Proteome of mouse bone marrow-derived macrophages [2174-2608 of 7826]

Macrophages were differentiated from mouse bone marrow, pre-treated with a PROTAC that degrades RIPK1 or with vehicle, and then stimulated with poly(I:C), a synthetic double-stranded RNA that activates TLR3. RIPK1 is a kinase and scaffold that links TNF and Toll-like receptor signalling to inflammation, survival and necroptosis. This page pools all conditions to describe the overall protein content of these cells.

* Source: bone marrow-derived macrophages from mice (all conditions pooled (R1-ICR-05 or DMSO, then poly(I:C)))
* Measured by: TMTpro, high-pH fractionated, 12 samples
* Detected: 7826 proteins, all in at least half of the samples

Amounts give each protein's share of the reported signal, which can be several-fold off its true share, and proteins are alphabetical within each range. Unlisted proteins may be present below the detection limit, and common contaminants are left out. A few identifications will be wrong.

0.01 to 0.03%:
gene	protein
Abcb1b	ATP-dependent translocase ABCB1
Abcg1	ATP-binding cassette sub-family G member 1
Abraxas2	BRISC complex subunit Abraxas 2
Acad8	Isobutyryl-CoA dehydrogenase, mitochondrial
Acot8	Acyl-coenzyme A thioesterase 8
Acp1	Low molecular weight phosphotyrosine protein phosphatase
Acp2	Lysosomal acid phosphatase
Actc1	Actin, alpha cardiac muscle 1
Adam9	Disintegrin and metalloproteinase domain-containing protein 9
Add1	Alpha-adducin
Add3	Gamma-adducin
Ado	2-aminoethanethiol dioxygenase
Afdn	Afadin
Aftph	Aftiphilin
Agfg1	Arf-GAP domain and FG repeat-containing protein 1
Agk	Acylglycerol kinase, mitochondrial
Ahcyl1	S-adenosylhomocysteine hydrolase-like protein 1
Aifm2	Ferroptosis suppressor protein 1
Aim2	Interferon-inducible protein AIM2
Ak3	GTP:AMP phosphotransferase AK3, mitochondrial
Aldh6a1	Methylmalonate-semialdehyde/malonate-semialdehyde dehydrogenase [acylating], mitochondrial
Amdhd2	N-acetylglucosamine-6-phosphate deacetylase
Anp32b	Acidic leucine-rich nuclear phosphoprotein 32 family member B
Aoah	Acyloxyacyl hydrolase
Ap3s1	AP-3 complex subunit sigma-1
Appl1	DCC-interacting protein 13-alpha
Arap3	Arf-GAP with Rho-GAP domain, ANK repeat and PH domain-containing protein 3
Arfgap1	ADP-ribosylation factor GTPase-activating protein 1
Arhgap12	Rho GTPase-activating protein 12
Arhgap15	Rho GTPase-activating protein 15
Arhgef10l	Rho guanine nucleotide exchange factor 10-like protein
Arid4a	AT-rich interactive domain-containing protein 4A
Arl1	ADP-ribosylation factor-like protein 1
Arpc5l	Actin-related protein 2/3 complex subunit 5-like protein
Arrb1	Beta-arrestin-1
Aspscr1	Tether containing UBX domain for GLUT4
Atp5f1e	ATP synthase F(1) complex subunit epsilon, mitochondrial
Atp5mg	ATP synthase F(0) complex subunit g, mitochondrial
Atp5pf	ATP synthase peripheral stalk subunit F6, mitochondrial
Atp6ap2	Renin receptor
Atp6v1f	V-type proton ATPase subunit F
Atp8a1	Phospholipid-transporting ATPase IA
Aup1	Lipid droplet-regulating VLDL assembly factor AUP1
B4galnt1	Beta-1,4 N-acetylgalactosaminyltransferase 1
Babam2	BRISC and BRCA1-A complex member 2
Becn1	Beclin-1
Bpnt1	3'(2'),5'-bisphosphate nucleotidase 1
Brap	BRCA1-associated protein
C1qbp	Complement component 1 Q subcomponent-binding protein, mitochondrial
C4b	Complement C4-B
Card11	Caspase recruitment domain-containing protein 11
Casp3	Caspase-3
Cblb	E3 ubiquitin-protein ligase CBL-B
Cbx1	Chromobox protein homolog 1
Ccdc50	Coiled-coil domain-containing protein 50
Ccdc9	Coiled-coil domain-containing protein 9
Ccz1	Vacuolar fusion protein CCZ1 homolog
Cd36	Platelet glycoprotein 4
Cd48	CD48 antigen
Cd68	Macrosialin
Cd72	B-cell differentiation antigen CD72
Cdc23	Cell division cycle protein 23 homolog
Cdc40	Pre-mRNA-processing factor 17
Cdk5rap2	CDK5 regulatory subunit-associated protein 2
Cdk5rap3	CDK5 regulatory subunit-associated protein 3
Cep350	Centrosome-associated protein 350
Cfp	Properdin
Cgnl1	Cingulin-like protein 1
Champ1	Chromosome alignment-maintaining phosphoprotein 1
Chchd6	MICOS complex subunit Mic25
Chd1	Chromodomain-helicase-DNA-binding protein 1
Chm	Rab proteins geranylgeranyltransferase component A 1
Chmp5	Charged multivesicular body protein 5
Chmp7	Charged multivesicular body protein 7
Chp1	Calcineurin B homologous protein 1
Chuk	Inhibitor of nuclear factor kappa-B kinase subunit alpha
Cip2a	Protein CIP2A
Cisd1	CDGSH iron-sulfur domain-containing protein 1
Clcc1	Chloride channel CLIC-like protein 1
Clpx	ATP-dependent clpX-like chaperone, mitochondrial
Cltb	Clathrin light chain B
Clybl	Citramalyl-CoA lyase, mitochondrial
Cnot3	CCR4-NOT transcription complex subunit 3
Coa7	Cytochrome c oxidase assembly factor 7
Cog8	Conserved oligomeric Golgi complex subunit 8
Cops3	COP9 signalosome complex subunit 3
Cpne2	Copine-2
Cpox	Oxygen-dependent coproporphyrinogen-III oxidase, mitochondrial
Cpsf3	Cleavage and polyadenylation specificity factor subunit 3
Cryzl1	Quinone oxidoreductase-like protein 1
Csnk2a2	Casein kinase II subunit alpha'
Csnk2b	Casein kinase II subunit beta
Cul4b	Cullin-4B
Cux1	Homeobox protein cut-like 1
Cyb5r1	NADH-cytochrome b5 reductase 1
Cybc1	Cytochrome b-245 chaperone 1
Cyp51a1	Lanosterol 14-alpha demethylase
Dap	Death-associated protein 1
Dazap1	DAZ-associated protein 1
Ddx24	ATP-dependent RNA helicase DDX24
Ddx27	Probable ATP-dependent RNA helicase DDX27
Dennd10	DENN domain-containing protein 10
Dera	Deoxyribose-phosphate aldolase
Dhrs4	Dehydrogenase/reductase SDR family member 4
Dhx8	ATP-dependent RNA helicase DHX8
Dis3l2	DIS3-like exonuclease 2
Dlg1	Disks large homolog 1
Dlgap4	Disks large-associated protein 4
Dlgap5	Disks large-associated protein 5
Dnajc1	DnaJ homolog subfamily C member 1
Dnase2	Deoxyribonuclease-2-alpha
Dok1	Docking protein 1
Dop1b	Protein DOP1B
Dpm1	Dolichol-phosphate mannosyltransferase subunit 1
Dpp9	Dipeptidyl peptidase 9
Dusp3	Dual specificity protein phosphatase 3
Eci1	Enoyl-CoA delta isomerase 1, mitochondrial
Eed	Polycomb protein EED
Eefsec	Selenocysteine-specific elongation factor
Ehmt1	Histone-lysine N-methyltransferase EHMT1
Eif2b4	Translation initiation factor eIF2B subunit delta
Eif3k	Eukaryotic translation initiation factor 3 subunit K
Elac2	Zinc phosphodiesterase ELAC protein 2
Emc8	ER membrane protein complex subunit 8
Eml2	Echinoderm microtubule-associated protein-like 2
Epb41l3	Band 4.1-like protein 3
Epg5	Ectopic P granules protein 5 homolog
Erlec1	Endoplasmic reticulum lectin 1
Ermp1	Endoplasmic reticulum metallopeptidase 1
Esyt2	Extended synaptotagmin-2
Ethe1	Persulfide dioxygenase ETHE1, mitochondrial
Faf2	FAS-associated factor 2
Fam91a1	Protein FAM91A1
Fech	Ferrochelatase, mitochondrial
Fgr	Tyrosine-protein kinase Fgr
Fhl3	Four and a half LIM domains protein 3
Fkbp10	Peptidyl-prolyl cis-trans isomerase FKBP10
Fmn1	Formin-1
Fnbp4	Formin-binding protein 4
Fndc3b	Fibronectin type III domain-containing protein 3B
Folr2	Folate receptor beta
Fth1	Ferritin heavy chain
Gas6	Growth arrest-specific protein 6
Glrx	Glutaredoxin-1
Gltp	Glycolipid transfer protein
Glul	Glutamine synthetase
Gmppb	Mannose-1-phosphate guanylyltransferase catalytic subunit beta
Gnaq	Guanine nucleotide-binding protein G(q) subunit alpha
Gnas	Guanine nucleotide-binding protein G(s) subunit alpha isoforms short
Golim4	Golgi integral membrane protein 4
Gopc	Golgi-associated PDZ and coiled-coil motif-containing protein
Gosr1	Golgi SNAP receptor complex member 1
Gpatch8	G patch domain-containing protein 8
Gstm5	Glutathione S-transferase Mu 5
Gtf2f1	General transcription factor IIF subunit 1
Gyg1	Glycogenin-1
Gys1	Glycogen [starch] synthase, muscle
Hbs1l	HBS1-like protein
Heatr3	HEAT repeat-containing protein 3
Hells	Lymphocyte-specific helicase
Hexim1	Protein HEXIM1
Hint1	Adenosine 5'-monophosphoramidase HINT1
Hirip3	HIRA-interacting protein 3
Hmgcs1	Hydroxymethylglutaryl-CoA synthase, cytoplasmic
Hmgn1	Non-histone chromosomal protein HMG-14
Hmmr	Hyaluronan mediated motility receptor
Hook2	Protein Hook homolog 2
Hpgds	Hematopoietic prostaglandin D synthase
Hpse	Heparanase
Hs1bp3	HCLS1-binding protein 3
Hsdl2	Hydroxysteroid dehydrogenase-like protein 2
Ifi30	Gamma-interferon-inducible lysosomal thiol reductase
Ilkap	Integrin-linked kinase-associated serine/threonine phosphatase 2C
Ilvbl	2-hydroxyacyl-CoA lyase 2
Impa2	Inositol monophosphatase 2
Impdh1	Inosine-5'-monophosphate dehydrogenase 1
Ino80	Chromatin-remodeling ATPase INO80
IntS13	Integrator complex subunit 13
Ints4	Integrator complex subunit 4
Irak4	Interleukin-1 receptor-associated kinase 4
Irf2bpl	Probable E3 ubiquitin-protein ligase IRF2BPL
Iscu	Iron-sulfur cluster assembly enzyme ISCU
Isy1	Pre-mRNA-splicing factor ISY1 homolog
Isyna1	Inositol-3-phosphate synthase 1
Itgb5	Integrin beta-5
Itm2b	Integral membrane protein 2B
Itprid2	Protein ITPRID2
Iws1	Protein IWS1 homolog
Kif20a	Kinesin-like protein KIF20A
Kifap3	Kinesin-associated protein 3
Kifbp	KIF-binding protein
Klhdc4	Kelch domain-containing protein 4
Kpna1	Importin subunit alpha-5
Kpna4	Importin subunit alpha-3
Kri1	Protein KRI1 homolog
Lactb2	Endoribonuclease LACTB2
Lamb1	Laminin subunit beta-1
Lamc1	Laminin subunit gamma-1
Lancl2	LanC-like protein 2
Lcp2	Lymphocyte cytosolic protein 2
Lgals8	Galectin-8
Lig3	DNA ligase 3
Lnpk	Endoplasmic reticulum junction formation protein lunapark
Lsg1	Large subunit GTPase 1 homolog
Luc7l	Putative RNA-binding protein Luc7-like 1
Mad2l1	Mitotic spindle assembly checkpoint protein MAD2A
Man2c1	Alpha-mannosidase 2C1
Map2k3	Dual specificity mitogen-activated protein kinase kinase 3
Marcksl1	MARCKS-related protein
Mccc1	Methylcrotonoyl-CoA carboxylase subunit alpha, mitochondrial
Mccc2	Methylcrotonoyl-CoA carboxylase beta chain, mitochondrial
Mcm3ap	Germinal-center associated nuclear protein
Mdc1	Mediator of DNA damage checkpoint protein 1
Mesd	LRP chaperone MESD
Mfap1b	Microfibrillar-associated protein 1B
Mfge8	Lactadherin
Mkln1	Muskelin
Mre11	Double-strand break repair protein MRE11
Mri1	Methylthioribose-1-phosphate isomerase
Mrpl11	Large ribosomal subunit protein uL11m
Mrpl15	Large ribosomal subunit protein uL15m
Mrpl28	Large ribosomal subunit protein bL28m
Mrps22	Small ribosomal subunit protein mS22
Mrps27	Small ribosomal subunit protein mS27
Mrps5	Small ribosomal subunit protein uS5m
Mrps9	Small ribosomal subunit protein uS9m
Mtap	S-methyl-5'-thioadenosine phosphorylase
Mthfr	Methylenetetrahydrofolate reductase (NADPH)
Mtm1	Myotubularin
Mvd	Diphosphomevalonate decarboxylase
Myadm	Myeloid-associated differentiation marker
Myh10	Myosin-10
Nae1	NEDD8-activating enzyme E1 regulatory subunit
Naxe	NAD(P)H-hydrate epimerase
Ncoa5	Nuclear receptor coactivator 5
Ndc1	Nucleoporin NDC1
Ndc80	Kinetochore protein NDC80 homolog
Ndufs4	NADH dehydrogenase [ubiquinone] iron-sulfur protein 4, mitochondrial
Ndufv2	NADH dehydrogenase [ubiquinone] flavoprotein 2, mitochondrial
Nedd4l	E3 ubiquitin-protein ligase NEDD4-like
Nhlrc2	NHL repeat-containing protein 2
Nhlrc3	NHL repeat-containing protein 3
Nlrp3	NACHT, LRR and PYD domains-containing protein 3
Nlrx1	NLR family member X1
Nosip	Nitric oxide synthase-interacting protein
Nptn	Neuroplastin
Nr3c1	Glucocorticoid receptor
Nucks1	Nuclear ubiquitous casein and cyclin-dependent kinase substrate 1
Nudcd1	NudC domain-containing protein 1
Nudcd2	NudC domain-containing protein 2
Nup37	Nucleoporin Nup37
Nup62	Nuclear pore glycoprotein p62
Otud4	OTU domain-containing protein 4
Otulin	Ubiquitin thioesterase otulin
Parvb	Beta-parvin
Pbk	Lymphokine-activated killer T-cell-originated protein kinase
Pcid2	PCI domain-containing protein 2
Pcmt1	Protein-L-isoaspartate(D-aspartate) O-methyltransferase
Pcyt2	Ethanolamine-phosphate cytidylyltransferase
Pdia5	Protein disulfide-isomerase A5
Pdk3	[Pyruvate dehydrogenase (acetyl-transferring)] kinase isozyme 3, mitochondrial
Pdlim7	PDZ and LIM domain protein 7
Pfkm	ATP-dependent 6-phosphofructokinase, muscle type
Pgp	Glycerol-3-phosphate phosphatase
Pgrmc2	Membrane-associated progesterone receptor component 2
Phactr4	Phosphatase and actin regulator 4
Phf6	PHD finger protein 6
Piezo1	Piezo-type mechanosensitive ion channel component 1
Plcb2	1-phosphatidylinositol 4,5-bisphosphate phosphodiesterase beta-2
Pld1	Phospholipase D1
Pld3	5'-3' exonuclease PLD3
Plekha2	Pleckstrin homology domain-containing family A member 2
Plod2	Procollagen-lysine,2-oxoglutarate 5-dioxygenase 2
Pmpcb	Mitochondrial-processing peptidase subunit beta
Pofut2	GDP-fucose protein O-fucosyltransferase 2
Poglut1	Protein O-glucosyltransferase 1
Pogz	Pogo transposable element with ZNF domain
Polb	DNA polymerase beta
Pon3	Serum paraoxonase/lactonase 3
Ppil2	RING-type E3 ubiquitin-protein ligase PPIL2
Ppm1b	Protein phosphatase 1B
Ppme1	Protein phosphatase methylesterase 1
Ppp2r5a	Serine/threonine-protein phosphatase 2A 56 kDa regulatory subunit alpha isoform
Ppp4r2	Serine/threonine-protein phosphatase 4 regulatory subunit 2
Ppt1	Palmitoyl-protein thioesterase 1
Pram1	PML-RARA-regulated adapter molecule 1
Prg2	Bone marrow proteoglycan
Prkdc	DNA-dependent protein kinase catalytic subunit
Prkx	cAMP-dependent protein kinase catalytic subunit PRKX
Prpf4	U4/U6 small nuclear ribonucleoprotein Prp4
Prpsap1	Phosphoribosyl pyrophosphate synthase-associated protein 1
Prrc1	Protein PRRC1
Psmb10	Proteasome subunit beta type-10
Psmb5	Proteasome subunit beta type-5
Psmb6	Proteasome subunit beta type-6
Psme3ip1	PSME3-interacting protein
Ptgr2	Prostaglandin reductase 2
Ptk2	Focal adhesion kinase 1
Ptpra	Receptor-type tyrosine-protein phosphatase alpha
Ptpre	Receptor-type tyrosine-protein phosphatase epsilon
Pxk	PX domain-containing protein kinase-like protein
Pycr2	Pyrroline-5-carboxylate reductase 2
Rab31	Ras-related protein Rab-31
Rab32	Ras-related protein Rab-32
Rab5a	Ras-related protein Rab-5A
Rac2	Ras-related C3 botulinum toxin substrate 2
Racgap1	Rac GTPase-activating protein 1
Ralb	Ras-related protein Ral-B
Rassf2	Ras association domain-containing protein 2
Rb1cc1	RB1-inducible coiled-coil protein 1
Rbbp5	Retinoblastoma-binding protein 5
Rbm12	RNA-binding protein 12
Rbm19	Probable RNA-binding protein 19
Rbm27	RNA-binding protein 27
Rbms1	RNA-binding motif, single-stranded-interacting protein 1
Rcn2	Reticulocalbin-2
Rdh13	Retinol dehydrogenase 13
Reep5	Receptor expression-enhancing protein 5
Reps1	RalBP1-associated Eps domain-containing protein 1
Rexo2	Oligoribonuclease, mitochondrial
Rfc3	Replication factor C subunit 3
Rhoa	Transforming protein RhoA
Rnf214	RING finger protein 214
Rnf31	E3 ubiquitin-protein ligase RNF31
Rpia	Ribose-5-phosphate isomerase
Rpl37a	Large ribosomal subunit protein eL43
Rps6ka4	Ribosomal protein S6 kinase alpha-4
Rps6ka5	Ribosomal protein S6 kinase alpha-5
Rras	Ras-related protein R-Ras
Rrp9	U3 small nucleolar RNA-interacting protein 2
Rtn4ip1	NAD(P)H oxidoreductase RTN4IP1, mitochondrial
Rufy2	RUN and FYVE domain-containing protein 2
Sbds	Ribosome maturation protein SBDS
Scamp3	Secretory carrier-associated membrane protein 3
Scarb1	Scavenger receptor class B member 1
Sec13	Protein SEC13 homolog
Sec14l1	SEC14-like protein 1
Sec62	Translocation protein SEC62
Serpinb1a	Leukocyte elastase inhibitor A
Setd2	Histone-lysine N-methyltransferase SETD2
Sh3glb1	Endophilin-B1
Slc12a4	Solute carrier family 12 member 4
Slc12a9	Solute carrier family 12 member 9
Slc16a3	Monocarboxylate transporter 4
Slc25a20	Mitochondrial carnitine/acylcarnitine carrier protein
Smap1	Stromal membrane-associated protein 1
Smc5	Structural maintenance of chromosomes protein 5
Smpdl3b	Acid sphingomyelinase-like phosphodiesterase 3b
Snrnp40	U5 small nuclear ribonucleoprotein 40 kDa protein
Snrpg	Small nuclear ribonucleoprotein G
Snx12	Sorting nexin-12
Snx29	Sorting nexin-29
Spast	Spastin
Spen	Msx2-interacting protein
Sqstm1	Sequestosome-1
Sra1	Steroid receptor RNA activator 1
Srbd1	S1 RNA-binding domain-containing protein 1
Srsf10	Serine/arginine-rich splicing factor 10
Ssr3	Translocon-associated protein subunit gamma
Stam2	Signal transducing adapter molecule 2
Steap3	Metalloreductase STEAP3
Stk3	Serine/threonine-protein kinase 3
Strn3	Striatin-3
Sts	Steryl-sulfatase
Stx4	Syntaxin-4
Stxbp5	Syntaxin-binding protein 5
Surf4	Surfeit locus protein 4
Surf6	Surfeit locus protein 6
Syne2	Nesprin-2
Tagln	Transgelin
Tbc1d13	TBC1 domain family member 13
Tbcc	Tubulin-specific chaperone C
Tex264	Testis-expressed protein 264 homolog
Tgfbi	Transforming growth factor-beta-induced protein ig-h3
Thoc1	THO complex subunit 1
Timm50	Mitochondrial import inner membrane translocase subunit TIM50
Tkfc	Triokinase/FMN cyclase
Tmem87a	Transmembrane protein 87A
Tmlhe	Trimethyllysine dioxygenase, mitochondrial
Tnfaip8l2	Tumor necrosis factor alpha-induced protein 8-like protein 2
Tnks1bp1	182 kDa tankyrase-1-binding protein
Tom1	Target of Myb1 membrane trafficking protein
Tor4a	Torsin-4A
Tpp1	Tripeptidyl-peptidase 1
Tram1	Translocating chain-associated membrane protein 1
Trappc10	Trafficking protein particle complex subunit 10
Trappc12	Trafficking protein particle complex subunit 12
Trim14	Tripartite motif-containing protein 14
Trim34a	E3 ubiquitin-protein ligase TRIM34A
Trim56	E3 ubiquitin-protein ligase TRIM56
Trip13	Pachytene checkpoint protein 2 homolog
Trip4	Activating signal cointegrator 1
Trir	Telomerase RNA component interacting RNase
Trmt1	tRNA (guanine(26)-N(2))-dimethyltransferase
Trmt6	tRNA (adenine(58)-N(1))-methyltransferase non-catalytic subunit TRM6
Trrap	Transformation/transcription domain-associated protein
Tsc1	Hamartin
Ttc1	Tetratricopeptide repeat protein 1
Ttc7a	Tetratricopeptide repeat protein 7A
Ttf2	Transcription termination factor 2
Tubgcp2	Gamma-tubulin complex component 2
Txndc12	Thioredoxin domain-containing protein 12
Ubap2	Ubiquitin-associated protein 2
Ube2h	Ubiquitin-conjugating enzyme E2 H
Ube2v1	Ubiquitin-conjugating enzyme E2 variant 1
Ube4a	Ubiquitin conjugation factor E4 A
Ubr3	E3 ubiquitin-protein ligase UBR3
Ubr7	Putative E3 ubiquitin-protein ligase UBR7
Uhrf2	E3 ubiquitin-protein ligase UHRF2
Unc13d	Protein unc-13 homolog D
Uqcrfs1	Cytochrome b-c1 complex subunit Rieske, mitochondrial
Usp10	Ubiquitin carboxyl-terminal hydrolase 10
Usp16	Ubiquitin carboxyl-terminal hydrolase 16
Utp14a	U3 small nucleolar RNA-associated protein 14 homolog A
Utp4	U3 small nucleolar RNA-associated protein 4 homolog
Vamp7	Vesicle-associated membrane protein 7
Vipas39	Spermatogenesis-defective protein 39 homolog
Virma	Protein virilizer homolog
Vps26b	Vacuolar protein sorting-associated protein 26B
Vps52	Vacuolar protein sorting-associated protein 52 homolog
Vti1a	Vesicle transport through interaction with t-SNAREs homolog 1A
Washc1	WASH complex subunit 1
Wdr5	WD repeat-containing protein 5
Wdr70	WD repeat-containing protein 70
Wtap	Pre-mRNA-splicing regulator WTAP
Ykt6	Synaptobrevin homolog YKT6
Ythdc1	YTH domain-containing protein 1
Ythdf2	YTH domain-containing family protein 2
Zc3h14	Zinc finger CCCH domain-containing protein 14
Zc3h4	Zinc finger CCCH domain-containing protein 4
Zfyve1	Zinc finger FYVE domain-containing protein 1
Zfyve16	Zinc finger FYVE domain-containing protein 16
Zmat2	Zinc finger matrin-type protein 2
Zw10	Centromere/kinetochore protein zw10 homolog
Zwint	Outer kinetochore KNL1 complex subunit ZWINT